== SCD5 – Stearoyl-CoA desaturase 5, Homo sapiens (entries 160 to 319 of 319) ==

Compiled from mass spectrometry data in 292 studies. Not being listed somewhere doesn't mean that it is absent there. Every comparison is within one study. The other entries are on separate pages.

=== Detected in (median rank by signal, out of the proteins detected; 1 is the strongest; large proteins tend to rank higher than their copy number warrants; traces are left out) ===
• NCI-H1568 cells [#4800 of 7200 (1 study)]
• kidney tubulointerstitium [#4700 of 6800 (1 study)]
• Ewing sarcoma cells [#4800 of 7300 (1 study)]
• MCF10A cells [#5000 of 7400 (3 studies, 1100 to 5300)]
• embryoid bodies [#5600 of 9000 (1 study)]
• TT cells [#5300 of 8100 (1 study)]
• HAP1 cells [#5600 of 9000 (2 studies, 5600 to 5700)]
• HT-29 cells [#5200 of 7500 (1 study)]
• PSN1 cells [#5700 of 8900 (1 study)]
• head and neck squamous cell carcinoma tumor [#5800 of 9200 (1 study)]
• SEM cells [#5500 of 8100 (1 study)]
• A549 cells [#6000 of 9400 (2 studies, 5800 to 6200)]
• medulloblastoma tumor [#5700 of 8300 (1 study)]
• foreskin fibroblasts [#6100 of 9000 (1 study)]
• Merkel cell carcinoma xenograft tumor (Homo sapiens with Mus musculus) [#7200 of 11000 (1 study)]

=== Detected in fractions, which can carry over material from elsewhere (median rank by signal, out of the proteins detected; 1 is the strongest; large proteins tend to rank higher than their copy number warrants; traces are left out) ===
• MDA-MB-231 cells, nucleus [#300 of 4600 (1 study)]
• MDA-MB-231 cells, membranes [#960 of 4300 (1 study)]
• NGP cells, plasma membrane [#1600 of 5500 (1 study)]

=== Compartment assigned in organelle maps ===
• endoplasmic reticulum [Flp-In 293 cells, MRC-5 cells, U2OS cells, HEK293 cells]
• endoplasmic reticulum, including peroxisome [HCC827 cells, NCI-H322 cells, U251 cells]

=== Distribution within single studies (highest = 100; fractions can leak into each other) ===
• endometrium cancer cell lines 100, ovary cancer cell lines 95, esophagus cancer cell lines 94, bone cancer cell lines 89, down to haematopoietic and lymphoid cancer cell lines 23
• HCC70 cells 100, HCC1937 cells 71, HCC1569 cells 68, HCC1954 cells 60, down to SK-BR-3 cells 23
• BT-20 cells 100, HCC1143 cells 83, CAL-51 cells 53, MCF7 cells 51, down to T47D cells 14
• HCC1599 cells 100, MDA-MB-468 cells 83, BT-549 cells 39, MDA-MB-453 cells 37, down to SUM185PE cells 18
• CCRF-HSB-2 cells 100, RPMI-8402 cells 95, COG-LL-332h cells 86, REH cells 85, down to MN-60 cells 20
• KYSE-270 cells 100, COR-L24 cells 76, TT cells 23, SU.86.86 cells 4
• HLE cells 100, HLF cells 96, PH5CH hepatocytes 56, SNU-182 cells 11, down to HuH-6 cells 2
• BLM cells 100, Jurkat cells 34, LPS141 cells 25, SK-MEL-147 cells 20, down to NCI-H2030 cells 9
• HLE cells 100, HLF cells 96, PH5CM-LTb1 cells 87, PH5CH-LTm cells 79, down to Huh-6 cells 2
• astrocytes 100, GIN8 cells 20
• astrocytes membranes 100, GIN8 cells membranes 20
• NOMO-1 cells 100, MOLM-16 cells 2
• fractions of HEK293T cells: REEP5-positive ER membrane vesicles 100, microsomes 14, whole 5
• fractions of HEK293T cells: SEC61b-positive ER membrane vesicles 100, microsomes 18, whole 7

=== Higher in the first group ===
• human A431 epidermoid carcinoma cells; gefitinib (48 h) vs untreated, both with control siRNA: 1.4-fold (n=3)
• human bone marrow-derived mesenchymal stromal cells expanded in culture; adipogenic differentiation (14 days) vs undifferentiated: 5.3-fold (n=5)
• primary normal human bronchial epithelial cells (NHBE) grown in culture; SARS-CoV infection vs mock, both vehicle-treated: 1.7-fold (n=6)
• primary normal human bronchial epithelial cells (NHBE) grown in culture; SARS-CoV-2 infection vs mock, both vehicle-treated: 1.8-fold (n=6)
• 10-week cortical organoids differentiated from human induced pluripotent stem cells vs human induced pluripotent stem cells (UCLiOO017-A-1 line); cortical organoids (IDMA medium) vs undifferentiated iPSCs: quantified only in IDMA organoid (n=3)
• 10-week cortical organoids differentiated from human induced pluripotent stem cells vs human induced pluripotent stem cells (UCLiOO017-A-1 line); cortical organoids (BrainPhys medium) vs undifferentiated iPSCs: quantified only in BrainPhys organoid (n=3)
• human neocortex-derived neuroepithelial stem cell cultures; 60 days of differentiation vs undifferentiated stem cells: 1.8-fold (n=3)
• human neocortex-derived neuroepithelial stem cell cultures; 90 days of differentiation vs undifferentiated stem cells: 2.6-fold (n=3)
• embryoid bodies differentiated from human hi12 iPSCs vs human hi12 induced pluripotent stem cells; embryoid bodies vs iPSCs: 13-fold (n=3)
• embryoid bodies differentiated from human H9 embryonic stem cells vs human H9 embryonic stem cells; embryoid body differentiation vs undifferentiated stem cells: 3.4-fold (n=3)
• embryoid bodies differentiated from human HS980 embryonic stem cells vs human HS980 embryonic stem cells; embryoid body differentiation vs undifferentiated stem cells: 2.4-fold (n=3)
• human EW-7 Ewing sarcoma cells with doxycycline-inducible EWSR1-FLI1 shRNA; doxycycline-induced EWSR1-FLI1 knockdown vs untreated: 2-fold (n=3)
• human GSC456 glioblastoma stem cells; YRDC knockdown vs control knockdown, both in high threonine medium: 1.7-fold (n=4)
• human HEK293 cells; MFN2-FLAG re-expression vs MFN2 knockout: 1.6-fold (n=5)
• mitoplasts from human HEK293 cells; ATPAF1, ATPAF2 and FMC1 triple knockout vs wild type: 1.7-fold (n=2)
• human HEK293T cells; chronic heat stress 39 °C for 1 day vs 37 °C, wild type: 1.5-fold (n=3)
• human HEK293T cells; chronic heat stress 39 °C for 4 days vs 37 °C, wild type: 1.7-fold (n=3)
• human Hep3B hepatoma cells with endogenous PNPLA3 (HiBiT-tagged); PNPLA3-I148M vs wild-type PNPLA3, both treated with oleic acid for 16 h: 1.9-fold (n=8)
• hepatic progenitor cells (day 9 of differentiation) derived from human embryonic stem cells; HNF4A SUMO consensus motif mutant (K365R, D367A) vs wild type, at day 9: 2.1-fold (n=4)
• proliferative early-passage human IMR90 lung fibroblasts; Inflachromene (5 days) vs untreated: 1.8-fold (n=3)
• proliferative early-passage human IMR90 lung fibroblasts; DMAG-17 (3 days) vs untreated: 1.7-fold (n=3)
• induced hepatocytes differentiated from human iPSCs in culture vs human induced pluripotent stem cells; induced hepatocytes vs iPSCs, both control: 6.3-fold (n=5)
• human hiPSC-derived Ngn2-induced neurons vs human hiPSCs; Ngn2-induced neurons (18 days) vs hiPSCs: quantified only in iN neurons (n=2)
• H9 human embryonic stem cells differentiating into induced neurons by NGN2 induction; day 1 vs day 0 of neuronal differentiation: 2.1-fold (n=2)
• H9 human embryonic stem cells differentiating into induced neurons by NGN2 induction; day 2 vs day 0 of neuronal differentiation: 4.7-fold (n=2)
• H9 human embryonic stem cells differentiating into induced neurons by NGN2 induction; day 4 vs day 0 of neuronal differentiation: 6.9-fold (n=2)
• H9 human embryonic stem cells differentiating into induced neurons by NGN2 induction; day 6 vs day 0 of neuronal differentiation: 16-fold (n=2); this study has 3 more such comparisons
• human induced pluripotent stem cells differentiated into keratinocytes in culture; day 17 of differentiation vs day 0: quantified only in Day 17 (n=5)
• human KOLF2.1J iPSCs differentiated into neurons in culture; day 7 of neuronal differentiation vs undifferentiated iPSCs: quantified only in day 7 (n=5)
• human KOLF2.1J iPSCs differentiated into neurons in culture; day 10 of neuronal differentiation vs undifferentiated iPSCs: quantified only in day 10 (n=5)
• human KOLF2.1J iPSCs differentiated into neurons in culture; day 14 of neuronal differentiation vs undifferentiated iPSCs: quantified only in day 14 (n=5)
• human KOLF2.1J iPSCs differentiated into neurons in culture; day 21 of neuronal differentiation vs undifferentiated iPSCs: quantified only in day 21 (n=5)
• human KOLF2.1J iPSCs differentiated into neurons in culture; day 28 of neuronal differentiation vs undifferentiated iPSCs: quantified only in day 28 (n=5)
• human Ff-I01 iPSCs differentiated into hepatocyte-like cells in 2D culture; day 4 of differentiation vs day 0 iPSCs: 46-fold (n=2)
• human Ff-I01 iPSCs differentiated into hepatocyte-like cells in 2D culture; day 7 of differentiation vs day 0 iPSCs: 23-fold (n=3)
• human Ff-I01 iPSCs differentiated into hepatocyte-like cells in 2D culture; day 9 of differentiation vs day 0 iPSCs: 29-fold (n=3)
• human Ff-I01 iPSCs differentiated into hepatocyte-like cells in 2D culture; day 11 of differentiation vs day 0 iPSCs: 30-fold (n=3); this study has 3 more such comparisons
• immortalized human KM155C25 skeletal muscle satellite cells; differentiation day 1 (24 h) vs proliferating myoblasts (day -1): 1.7-fold (n=3)
• immortalized human KM155C25 skeletal muscle satellite cells; differentiation day 2 (48 h) vs proliferating myoblasts (day -1): 1.4-fold (n=3)
• human LUHMES cells differentiated towards neurons in culture; day 15 of differentiation vs day 0, wild type: quantified only in WT day 15 (n=3)
• early-stage non-small cell lung cancer tumours; squamous cell carcinoma vs adenocarcinoma: 1.7-fold (n=32)
• early-stage non-small cell lung cancer tumours; large cell neuroendocrine carcinoma vs adenocarcinoma: 1.5-fold (n=10)
• human MDA-MB-231 breast cancer cells; palbociclib (7 days) vs DMSO, in serum-containing medium: 1.6-fold (n=2)
• human MDA-MB-231 breast cancer cells; palbociclib (7 days) vs DMSO, serum-free medium for the last 24 h: 1.4-fold (n=3)
• human NCI-H510 small cell lung cancer cells with doxycycline-inducible ONECUT2; ONECUT2 induction with doxycycline vs uninduced: 2.4-fold (n=4)
• formalin-fixed paraffin-embedded pancreas tissue from people; pancreatic ductal adenocarcinoma vs normal: 1.6-fold (n=9)
• human PaTu-8902 pancreatic cancer cells; 500 nM brequinar (7 days) vs DMSO: 1.8-fold (n=3)
• human POE Ewing sarcoma cells with doxycycline-inducible EWSR1-FLI1 shRNA; doxycycline-induced EWSR1-FLI1 knockdown vs untreated: 2.1-fold (n=3)
• human ReNcell neural stem cells differentiated into neurons; day 18 vs day 0 of neuronal induction, 2D culture: 1.6-fold (n=2)
• human RPE1 cells arrested in G1 with palbociclib; palbociclib 6 days vs 2 days: 1.4-fold (n=3)
• human RPE1 cells arrested in G1 with palbociclib; palbociclib alone (enlarged) vs palbociclib plus Torin1 for 6 days: 3-fold (n=3)
• human RPE1 cells arrested in G1 with palbociclib; enlarged cells vs contact-inhibited cells, both in palbociclib for 6 days: 2-fold (n=3)
• intact dorsal forebrain-enriched telencephalic organoids grown from human H9 embryonic stem cells; day 90 vs day 60: 1.4-fold (n=3)
• human WI-38 fibroblast cells; aging vs control: 2-fold

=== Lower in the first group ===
• human 22Rv1 prostate cancer cells vs human RWPE-1 benign prostate epithelial cells; 22Rv1 prostate cancer cells vs benign RWPE-1 cells, both in MEM: quantified only in RWPE-1 MEM (n=3)
• human A549 cells; influenza A virus infection (18 h) vs mock: 1.7-fold (n=3)
• adrenal gland tissue from children; adrenocortical tumour vs normal adrenal tissue: 2-fold (n=32)
• fresh-frozen tumour tissue from patients with liver or bile duct cancers; perihilar cholangiocarcinoma vs intrahepatic cholangiocarcinoma on normal liver: 18-fold (n=5)
• brain organoids derived from human induced pluripotent stem cells; prototypic OROV BeAn infection vs mock: 2-fold (n=3)
• brain organoids derived from human induced pluripotent stem cells; novel reassortant OROV infection vs mock: 1.8-fold (n=3)
• cultured human cancer cells; IMT1 (96 h) vs untreated: 2.8-fold (n=5)
• differentiated epithelial cells of human colon organoids grown in vitro vs stem cells of human colon organoids grown in vitro; differentiated cells vs stem cells: 2.8-fold (n=3)
• primary human coronary artery endothelial cells cultured for 7 days; 1% O2 vs 20% O2 for 7 days: 1.5-fold (n=5)
• microdissected parenchymal regions of pancreas from pancreatic ductal adenocarcinoma patients; neoplastic parenchyma vs histologically healthy acinar parenchyma: 2.5-fold (n=9)
• human HCT116 cells with auxin-inducible degron-tagged UPF1; auxin-induced UPF1 depletion (18 h) vs DMSO: 1.6-fold (n=5)
• human HCT116 cells with auxin-inducible degron-tagged UPF1; auxin-induced UPF1 depletion (24 h) vs DMSO: 1.8-fold (n=4)
• human Flp-In T-REx HEK293 cells inducibly expressing V5-FLAG-tagged GCase or empty vector; L444P GCase overexpression vs empty vector: 1.4-fold (n=2)
• human HEK293 cells; MRPS27 knockout vs wild type: 1.5-fold (n=4)
• human HEK293 cells; BI03058451 (1 µM, 24 h) vs DMSO: 1.6-fold (n=3)
• human HEK293 cells; cycloheximide (100 µg/ml, 24 h) vs DMSO: 1.6-fold (n=3)
• human HEK293 cells; CC-885 (1 µM, 24 h) vs DMSO: 1.5-fold (n=3)
• human HEK293 cells; COX6B1 knockout vs wild type: 1.7-fold (n=3)
• human HEK293 cells; ATP5F1B knockout vs wild type: 1.7-fold (n=3)
• human HEK cells with inducible His-tagged SPG7; doxycycline-induced SPG7 E409Q vs uninduced (DMSO): 1.5-fold (n=5)
• human HEK293T cells; NDUFS2 knockout vs wild type: 1.7-fold (n=3)
• human HEK293T cells; miR-34a vs negative control siRNA: 1.8-fold (n=5)
• human HEK293T cells; abasic-modified miR-34a vs negative control siRNA: 1.8-fold (n=5)
• proliferative early-passage human IMR90 lung fibroblasts; hydrogen peroxide (2 h, lysed 24 h later) vs untreated: 1.6-fold (n=3)
• human induced pluripotent stem cells 201B7 vs human dermal fibroblasts HDF1388 in culture; iPSC 201B7 vs parental dermal fibroblasts: quantified only in Fibroblasts (n=3)
• human iPSC-derived (KOLF2.1J) neurons differentiated for 21 days; HSV-1 (MOI 1, 5 days) vs mock infection: 1.8-fold (n=3)
• human jejunal enteroids derived from adult stem cells; basal-out suspension culture vs Matrigel culture, both in differentiation medium for 6 days: 3-fold (n=4)
• human jejunal enteroids derived from adult stem cells; apical-out suspension culture vs Matrigel culture, both in differentiation medium for 6 days: 15-fold (n=4)
• fresh-frozen tumour tissue from patients with liver or bile duct cancers; hepatocellular carcinoma vs intrahepatic cholangiocarcinoma on normal liver: 17-fold (n=6)
• human LNCaP prostate cancer cells vs human RWPE-1 benign prostate epithelial cells; LNCaP prostate cancer cells vs benign RWPE-1 cells, both in MEM: 1.9-fold (n=3)
• human MCF7 breast cancer cells; long-term estrogen-deprived (LTED) vs parental, both serum-starved and unstimulated: 3.8-fold (n=3)
• human MCF7 breast cancer cells; tamoxifen-resistant (TAMR) vs parental, both serum-starved and unstimulated: 3.9-fold (n=3)
• human MCF7 breast cancer cells; long-term estrogen-deprived (LTED) cells in their own estrogen-free medium vs parental cells in normal medium: 2.2-fold (n=3)
• human MCF7 breast cancer cells; tamoxifen-resistant (TAMR) cells with 4-hydroxytamoxifen vs parental cells in normal medium: 2.7-fold (n=3)
• human MCF7 breast cancer cells; long-term estrogen deprivation vs parental regular medium: 3.4-fold (n=3)
• human MM.1S multiple myeloma cells; palbociclib (24 h) vs DMSO: 2-fold (n=2)
• human MM.1S multiple myeloma cells; YKL-06-102 (24 h) vs DMSO: 1.6-fold (n=2)
• hSYN1::dTomato-positive cells FACS-sorted from telencephalic organoids grown from human H9 dual reporter stem cells; day 120 vs day 40 in hSYN1::dTomato+ neurons: 1.5-fold (n=3)
• patient-derived glioblastoma cell lines grown as neurospheres; CHI3L1 overexpression vs empty vector: 5.1-fold (n=5)
• human PC-3 prostate cancer cells; β-boswellic acid (50 µM, 48 h) vs untreated: 1.6-fold (n=3)
• primary human retinal endothelial cells; miR-143 mimic vs scrambled control miRNA: 1.9-fold (n=4)
• human RWPE-1 benign prostate epithelial cells; KSFM vs MEM culture medium in RWPE-1 cells: 1.8-fold (n=3)
• human SEM B-cell acute lymphoblastic leukemia cells carrying an auxin-inducible degron on CTCF; CTCF degradation by IAA (48 h) vs untreated: 1.4-fold (n=3)
• in vitro differentiated human SGBS adipocytes; 10 µM TBBPA vs DMSO (4 days): quantified only in DMSO 4 days (n=4)
• in vitro differentiated human SGBS adipocytes; 10 µM TBBPS vs DMSO (8 days): 2-fold (n=4)
• chromatin fraction of human U2OS cells; H2O2 (60 min) vs untreated: 2.8-fold (n=4)
• tissue-engineered human veins; reconditioning with whole blood vs decellularized: 1.8-fold (n=15)

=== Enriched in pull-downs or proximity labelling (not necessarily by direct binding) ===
• anti-HA pull-downs of ER-enriched post-mitochondrial fractions from human A549 cells; calnexin-HA pull-down vs untagged-cell pull-down, mock-infected: quantified only in CNX-HA mock (n=6)
• tagged-bait pull-downs from human Flp-In T-REx 293 cells; ADAR1 p110 EAA mutant bait vs GFP control bait, interferon treated: quantified only in p110 EAA IFN (n=3)
• tagged-bait pull-downs from human Flp-In T-REx 293 cells; ADAR1 p150 EAA mutant bait vs GFP control bait, interferon treated: quantified only in p150 EAA IFN (n=3)
• anti-FLAG pull-downs from human HaCaT keratinocytes expressing FLAG-tagged dengue virus envelope protein; wild-type envelope pull-down vs control pull-down: 3.4-fold (n=3)
• anti-FLAG pull-downs from human HaCaT keratinocytes expressing FLAG-tagged dengue virus envelope protein; E273T envelope pull-down vs control pull-down: 6.1-fold (n=3)
• anti-FLAG pull-downs from human Flp-In T-REx HEK293 cells inducibly expressing V5-FLAG-tagged GCase or empty vector; wild-type GCase pull-down vs empty vector control: quantified only in WT GCase (n=2)
• anti-FLAG pull-downs from human Flp-In T-REx HEK293 cells inducibly expressing V5-FLAG-tagged GCase or empty vector; E326K GCase pull-down vs empty vector control: quantified only in E326K GCase (n=2)
• anti-FLAG pull-downs from human Flp-In T-REx HEK293 cells inducibly expressing V5-FLAG-tagged GCase or empty vector; L444P GCase pull-down vs empty vector control: quantified only in L444P GCase (n=2)
• Strep-Tactin pull-downs from human HEK293 Jump-In cells expressing Strep-HA tagged bait; SLC6A8 wild-type pull-down vs GFP alone: 9.2-fold (n=2)
• anti-GFP pull-downs from human HEK293 cells; GFP-NRBP1 pull-down vs wild-type cells (no GFP), untreated: 3.1-fold (n=5, technical repeats)
• anti-GFP pull-downs from human HEK293 cells; GFP-NRBP1 pull-down vs wild-type cells (no GFP), both treated with 0.5 M sorbitol for 30 min: 2.5-fold (n=5, technical repeats)
• streptavidin pull-downs from ER membrane fractions of human HEK293T cells treated with oleic acid; TurboID-TMEM120A vs TurboID-NES: 8.8-fold (n=3)
• GFP-Trap pull-downs from lentivirally transduced human HUVECs; mEGFP-SEC22B pull-down vs mEGFP alone pull-down: 17-fold (n=3)
• BioID proximity-labelled proteins from human T-REx HEK293 cells; NS4A BioID vs negative control: 8.8-fold (n=4)

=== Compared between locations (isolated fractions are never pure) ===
• extracellular vesicles isolated by density gradient from postmortem brain tissue of individuals with Alzheimer's disease; density fraction 7 (mitochondria-enriched EVs) vs fraction 4 (endo-lysosomal-enriched EVs): 2-fold higher (n=8)
• cortical brain tissue of healthy adult humans; isolated cerebral vessels vs bulk cortical tissue: 4.9-fold higher (n=4)
• microdissected layers of human developing neocortex; cortical plate vs ventricular zone: 12-fold higher (n=4, technical repeats)
• Homo sapiens; hepatic stellate cells vs hepatocytes: quantified only in Stellate cells (n=3)
• Homo sapiens; HepG2 cells vs PH5CH hepatocytes: quantified only in PH5CH (n=3)
• Homo sapiens; HLE cells vs PH5CH hepatocytes: 1.8-fold higher (n=3)
• human neural stem cells; nucleus vs cytosol: 1.6-fold higher (n=4)
• Homo sapiens; hSYN1::dTomato+ neurons vs SOX2::EGFP+ progenitors at day 40: 1.7-fold higher (n=3)
• Homo sapiens; hSYN1::dTomato+ neurons vs SOX2::EGFP+ progenitors at day 60: 2.3-fold higher (n=3)
• Homo sapiens; hSYN1::dTomato+ neurons vs SOX2::EGFP+ progenitors at day 90: 1.7-fold higher (n=3)
• Homo sapiens; islets vs exocrine tissue, non-pregnant: 2.3-fold higher (n=6)